Caenorhabditis elegans SMN (Survival of Motor Neuron protein) Related (smr-1)

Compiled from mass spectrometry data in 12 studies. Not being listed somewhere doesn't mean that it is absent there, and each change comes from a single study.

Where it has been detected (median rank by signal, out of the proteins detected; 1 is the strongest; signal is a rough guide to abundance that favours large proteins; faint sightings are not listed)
- gonad; rank 1500 of 2500 (1 study)
- whole organism; rank 2300 of 5100 (3 studies, 2100 to 2700)
- young adult; rank 2600 of 5200 (2 studies, 2000 to 3200)
- whole animal; rank 3200 of 6000 (1 study)
- whole body; rank 3200 of 5100 (3 studies, 2800 to 3600)

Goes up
- day 6 vs day 0, wild type — insoluble protein aggregates from Caenorhabditis elegans — 2× (n=3)

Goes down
- L3 larvae (exiting dauer) vs dauer larvae — whole daf-2(e1370) mutant Caenorhabditis elegans larvae — quantified only in dauer (n=3)

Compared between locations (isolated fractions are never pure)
- gonad vs intestine, tissue pooled from five worms — Caenorhabditis elegans — 6.7× higher (n=4)